**SPBC21H7.03c (Thiamine-repressible acid phosphatase SPBC21H7.03c) in Schizosaccharomyces pombe [O60172]**

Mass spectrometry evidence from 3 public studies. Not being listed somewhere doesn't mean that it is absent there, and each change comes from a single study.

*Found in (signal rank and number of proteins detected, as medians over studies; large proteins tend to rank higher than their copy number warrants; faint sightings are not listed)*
cultured cells — no. 880 of 2400 (2 studies, 680 to 1100)

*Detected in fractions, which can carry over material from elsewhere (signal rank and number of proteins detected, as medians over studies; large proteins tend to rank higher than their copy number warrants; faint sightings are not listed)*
cultured cells, culture medium — no. 160 of 2800 (1 study)

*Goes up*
phosphate starvation for 12 h vs phosphate-replete medium — culture medium of Schizosaccharomyces pombe cells grown in defined synthetic medium for 12 h — 2.9-fold (n=3)